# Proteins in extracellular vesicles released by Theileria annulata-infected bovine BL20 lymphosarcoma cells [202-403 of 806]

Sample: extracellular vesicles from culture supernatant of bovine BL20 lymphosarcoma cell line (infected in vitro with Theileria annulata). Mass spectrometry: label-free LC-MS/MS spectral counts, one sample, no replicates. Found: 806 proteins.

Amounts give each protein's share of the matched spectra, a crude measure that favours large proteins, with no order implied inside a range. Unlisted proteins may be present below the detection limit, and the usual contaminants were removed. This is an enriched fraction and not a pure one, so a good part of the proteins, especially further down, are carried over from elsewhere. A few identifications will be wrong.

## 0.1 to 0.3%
CD166 antigen (ALCAM): known location: cell membrane and cell projection; Annexin A4 (ANXA4): known location: zymogen granule membrane; AP-1 complex subunit beta-1 (AP2B1): known location: cytoplasmic vesicle and clathrin-coated vesicle membrane; ADP-ribosylation factor 4 (ARF4): known location: Golgi and membrane; ADP-ribosylation factor 6 (ARF6); Actin-related protein 2/3 complex subunit 1B (ARPC1B): known location: cytoplasm and cytoskeleton; Asparagine synthetase [glutamine-hydrolyzing] (ASNS); Plasma membrane calcium-transporting ATPase 4 (ATP2B4): known location: cell membrane and cell projection; V-type proton ATPase catalytic subunit A (ATP6V1A): known location: cytoplasm and cytosol; Beta-2-microglobulin (B2M): known location: secreted.
Brain acid soluble protein 1 (BASP1): known location: cell membrane and cell projection; DR beta-chain antigen binding domain (Bota-DRB04); Calcyclin-binding protein (CACYBP): known location: nucleus and cytoplasm; Multifunctional protein CAD (CAD); Cullin-associated NEDD8-dissociated protein 1 (CAND1): known location: cytoplasm and nucleus; Macrophage-capping protein (CAPG): known location: nucleus and cytoplasm; Calpain-7 (CAPN7); F-actin-capping protein subunit beta (CAPZB): known location: cytoplasm and cytoskeleton; CD81 antigen (CD81): known location: cell membrane and basolateral cell membrane; Charged multivesicular body protein 2A (CHMP2A).
Chloride intracellular channel protein 1 (CLIC1): known location: nucleus and cytoplasm; Chloride intracellular channel protein 4 (CLIC4): known location: cytoplasm and cytoskeleton; 2',3'-cyclic-nucleotide 3'-phosphodiesterase (CNP): known location: membrane and melanosome; Coatomer subunit alpha (COPA): known location: cytoplasm and Golgi; Carboxypeptidase B2 (CPB2): known location: secreted; Copine-3 (CPNE3); Dipeptidyl peptidase 3 (DPP3); Eukaryotic translation initiation factor 2 subunit 3 (EIF2S3): known location: cytoplasm and cytosol; Eukaryotic translation initiation factor 3 subunit C (EIF3C): known location: cytoplasm; Eukaryotic translation initiation factor 4 gamma 1 (EIF4G1).
Farnesyl pyrophosphate synthase (FDPS): known location: cytoplasm; Peptidyl-prolyl cis-trans isomerase FKBP4 (FKBP4): known location: cytoplasm and cytosol; Fibronectin (FN1): known location: secreted and extracellular space; Guanine nucleotide-binding protein G(s) subunit alpha isoforms short (GNAS): known location: cell membrane; Heterogeneous nuclear ribonucleoproteins A2/B1 (HNRNPA2B1): known location: nucleus and nucleoplasm; Endoplasmin (HSP90B1): known location: endoplasmic reticulum and sarcoplasmic reticulum lumen; Importin 5 (IPO5); Galectin-1 (LGALS1): known location: secreted and extracellular space; Dual specificity mitogen-activated protein kinase kinase 1 (MAP2K1); Na(+)/H(+) exchange regulatory cofactor NHE-RF1 (NHERF1): known location: cytoplasm and apical cell membrane.
Factor XIIa inhibitor (P50448): known location: secreted; Phosphatidylethanolamine-binding protein 1 (PEBP1): known location: cytoplasm; 26S proteasome regulatory subunit 8 (PSMC5): known location: cytoplasm and nucleus; 26S proteasome non-ATPase regulatory subunit 1 (PSMD1); Endopin 2B (Q5J801); RAB2A, member RAS onco family (RAB2A); GTP-binding nuclear protein Ran (RAN): known location: nucleus and cytoplasm; Large ribosomal subunit protein uL4 (RPL4): known location: cytoplasm; Large ribosomal subunit protein eL8 (RPL7A): known location: cytoplasm; Large ribosomal subunit protein uL10 (RPLP0): known location: nucleus and cytoplasm.
Small ribosomal subunit protein eS4 (RPS4); Small ribosomal subunit protein eS8 (RPS8): known location: cytoplasm and membrane; Scinderin (SCIN): known location: cytoplasm and cytoskeleton; Corticosteroid-binding globulin (SERPINA6): known location: secreted; Monocarboxylate transporter 1 (SLC16A1): known location: cell membrane and basolateral cell membrane; Solute carrier family 7 member 1 (SLC7A1); Thyroglobulin (TG): known location: secreted; Transmembrane 9 superfamily member (TM9SF2); Cell cycle control protein 50A (TMEM30A): known location: membrane and Golgi; Thioredoxin (TXN): known location: nucleus and cytoplasm.
Vasodilator-stimulated phosphoprotein (VASP): known location: cytoplasm and cytoskeleton; WD repeat-containing protein 1 (WDR1): known location: cytoplasm and cytoskeleton; Exportin-1 (XPO1); Tyrosine--tRNA ligase (YARS); 14-3-3 protein beta/alpha (YWHAB): known location: cytoplasm and melanosome.

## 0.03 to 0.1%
Ig-like domain-containing protein (A0A3Q1M3L6); Actin-related protein 2 (ACTR2): known location: cytoplasm and cytoskeleton; Adiponectin (ADIPOQ): known location: secreted; Annexin A7 (ANXA7); Rho GDP-dissociation inhibitor 1 (ARHGDIA): known location: cytoplasm; Phospholipid-transporting ATPase (ATP11C); Bridging integrator 2 (BIN2); Histidine-rich glycoprotein (BTHRG); C4b-binding protein alpha chain (C4BPA): known location: secreted; Leukocyte antigen CD37 (CD37): known location: cell membrane; Membrane cofactor protein (CD46): known location: cytoplasmic vesicle and secretory vesicle; Leukocyte surface antigen CD53 (CD53): known location: cell membrane and cell junction; CD5 molecule like (CD5L); Complement factor H (CFH): known location: secreted; Acidic mammalian chitinase (CHIA): known location: cytoplasm and secreted; Charged multivesicular body protein 5 (CHMP5); Tetranectin (CLEC3B): known location: secreted; Cartilage oligomeric matrix protein (COMP): known location: secreted and extracellular space; Carboxypeptidase N catalytic chain (CPN1): known location: secreted and extracellular space.
Carboxypeptidase N subunit 2 (CPN2); Cold shock domain-containing protein E1 (CSDE1); Dipeptidyl peptidase 1 (CTSC): known location: lysosome; Acyl-CoA-binding protein (DBI): known location: endoplasmic reticulum and Golgi; DNA damage-binding protein 1 (DDB1): known location: cytoplasm and nucleus; Spliceosome RNA helicase DDX39B (DDX39A); DnaJ homolog subfamily A member 1 (DNAJA1): known location: membrane and cytoplasm; Dynamin-2 (DNM2): known location: cytoplasm and cytoskeleton; Aspartyl aminopeptidase (DNPEP): known location: cytoplasm; DQA protein (DQA); Deoxyuridine 5'-triphosphate nucleotidohydrolase (DUT); Eukaryotic translation initiation factor 2 subunit 1 (EIF2S1): known location: cytoplasm and stress granule; Eukaryotic translation initiation factor 3 subunit I (EIF3I): known location: cytoplasm; Eukaryotic translation initiation factor 5B (EIF5B); Bifunctional glutamate/proline--tRNA ligase (EPRS1); S-formylglutathione hydrolase (ESD): known location: cytoplasm and cytoplasmic vesicle; Eukaryotic peptide chain release factor subunit 1 (ETF1): known location: cytoplasm; Coagulation factor X (F10): known location: secreted; Fatty acid-binding protein, heart (FABP3): known location: cytoplasm and mitochondrion.
Fermitin family homolog 3 (FERMT3): known location: cell projection and podosome; Sushi domain-containing protein (G3N0S9); Ig-like domain-containing protein (G5E5T5); Glycine--tRNA ligase (GARS1); Golgi apparatus protein 1 (GLG1); Glutaredoxin-3 (GLRX3): known location: cytoplasm and cytosol; Guanine nucleotide-binding protein subunit alpha (GNAQ); Guanine nucleotide-binding protein G(I)/G(S)/G(O) subunit gamma-2 (GNG2): known location: cell membrane; Glucose-6-phosphate isomerase (GPI): known location: cytoplasm and secreted; Glutathione peroxidase 3 (GPX3): known location: secreted; High mobility group protein B1 (HMGB1): known location: nucleus and chromosome; Heterogeneous nuclear ribonucleoprotein D0 (HNRNPD); Heteroous nuclear ribonucleoprotein L (HNRNPL); Insulin-like growth factor-binding protein complex acid labile subunit (IGFALS); IGK protein (IGK); IGLL1 protein (IGLL1); Immunoglobulin superfamily member 8 (IGSF8); Inosine-5'-monophosphate dehydrogenase 2 (IMPDH2): known location: cytoplasm and nucleus; Integrin alpha-4 subunit (ITGA4).
Galectin-3-binding protein (LGALS3BP): known location: secreted and extracellular space; Complement C3 (LOC528040); Bone marrow stromal antigen 2 (LOC618737); Lymphocyte antigen 75 (LY75); Cation-dependent mannose-6-phosphate receptor (M6PR): known location: lysosome; S-adenosylmethionine synthase (MAT2A); MAGUK p55 subfamily member 7 (MPP7): known location: membrane and lateral cell membrane; Membrane-spanning 4-domains, subfamily A, member 1 (MS4A1); Myosin light polypeptide 6 (MYL6); Myosin IG (MYO1G); Asparagine--tRNA ligase, cytoplasmic (NARS): known location: cytoplasm; Nuclear autoantigenic sperm protein (NASP): known location: cytoplasm and nucleus; Niban apoptosis regulator 1 (NIBAN1); Aminopeptidase (NPEPPS); Proliferating cell nuclear antigen (PCNA): known location: nucleus; ATP-dependent 6-phosphofructokinase (PFKP); Peptidyl-prolyl cis-trans isomerase B (PPIB): known location: endoplasmic reticulum and melanosome; Serine/threonine-protein phosphatase 2A 65 kDa regulatory subunit A alpha isoform (PPP2R1A): known location: cytoplasm and nucleus; Peroxiredoxin-2 (PRDX2): known location: cytoplasm.
Prolyl endopeptidase (PREP): known location: cytoplasm; Protein kinase C delta type (PRKCD); Phosphoserine aminotransferase (PSAT1); Proteasome subunit alpha type-1 (PSMA1): known location: cytoplasm and nucleus; Proteasome subunit alpha type-7 (PSMA7): known location: cytoplasm and nucleus; 26S proteasome regulatory subunit 7 (PSMC2): known location: cytoplasm and nucleus; 26S proteasome non-ATPase regulatory subunit 3 (PSMD3); 26S proteasome non-ATPase regulatory subunit 6 (PSMD6); Phosphoserine phosphatase (PSPH): known location: cytoplasm and cytosol; Polypyrimidine tract-binding protein 1 (PTBP1): known location: nucleus; Prostaglandin E synthase 3 (PTGES3): known location: cytoplasm; protein-tyrosine-phosphatase (PTPRA); MHC class II DQA1 (Q30312); Ras-related protein Rab-11B (RAB11B): known location: recycling endosome membrane and cytoplasmic vesicle; small monomeric GTPase (RAB1A); Ras-related protein Rab-21 (RAB21): known location: endoplasmic reticulum and Golgi; Ras-related protein Rab-5C (RAB5C): known location: cell membrane and early endosome membrane; Histone-binding protein RBBP4 (RBBP4): known location: nucleus and chromosome; Rho-related GTP-binding protein RhoF (RHOF): known location: cell membrane and cytoplasm.
Ribonuclease inhibitor (RNH1); Large ribosomal subunit protein uL22 (RPL17): known location: cytoplasm; Large ribosomal subunit protein eL30 (RPL30): known location: cytoplasm; Large ribosomal subunit protein uL18 (RPL5): known location: cytoplasm and nucleus; Large ribosomal subunit protein eL6 (RPL6): known location: cytoplasm and cytosol; Large ribosomal subunit protein uL30 (RPL7): known location: cytoplasm; Small ribosomal subunit protein uS17 (RPS11): known location: cytoplasm and nucleus; Small ribosomal subunit protein eS12 (RPS12): known location: nucleus and nucleolus; Small ribosomal subunit protein uS9 (RPS16): known location: cytoplasm and nucleus; Small ribosomal subunit protein eS1 (RPS3A): known location: cytoplasm and nucleus; Small ribosomal subunit protein uS7 (RPS5): known location: cytoplasm and nucleus; Small ribosomal subunit protein uS4 (RPS9): known location: cytoplasm and nucleus; Small ribosomal subunit protein uS2 (RPSA): known location: cell membrane and cytoplasm; RuvB-like helicase (RUVBL1); RuvB-like 2 (RUVBL2): known location: nucleus and nucleoplasm; Serine--tRNA ligase, cytoplasmic (SARS1): known location: cytoplasm and nucleus; Septin-11 (SEPTIN11): known location: cytoplasm and cytoskeleton; Septin 9 (SEPTIN9); Serine incorporator 3 (SERINC3): known location: cell membrane and Golgi.
Neutral amino acid transporter A (SLC1A4): known location: membrane and melanosome; Solute carrier family 29 member 1 (SLC29A1); Solute carrier family 2, facilitated glucose transporter member 1 (SLC2A1): known location: cell membrane and photoreceptor inner segment; Choline transporter-like protein (SLC44A1); Electrogenic sodium bicarbonate cotransporter 1 (SLC4A4): known location: basolateral cell membrane and cell membrane; Anion exchange protein (SLC4A7); Synaptosomal-associated protein (SNAP23); SPN protein (SPN); Heat shock 70kD protein binding protein (ST13); STEAP3 metalloreductase (STEAP3); Stathmin (STMN1): known location: cytoplasm and cytoskeleton; Syntaxin-binding protein 1 (STXBP2); Syntaxin-binding protein 3 (STXBP3); Transgelin-2 (TAGLN2); Tumor protein D52 (TPD52); Tumor susceptibility 101 (TSG101); Tetraspanin-6 (TSPAN6): known location: membrane; Tubulin beta-4B chain (TUBB4B): known location: cytoplasm and cytoskeleton; Ubiquitin carboxyl-terminal hydrolase isozyme L1 (UCHL1): known location: cytoplasm and endoplasmic reticulum.
Uridine 5'-monophosphate synthase (UMPS); Vacuolar protein sorting-associated protein 28 homolog (VPS28): known location: cell membrane and late endosome membrane; VPS37B subunit of ESCRT-I (VPS37B); 14-3-3 protein theta (YWHAQ): known location: cytoplasm.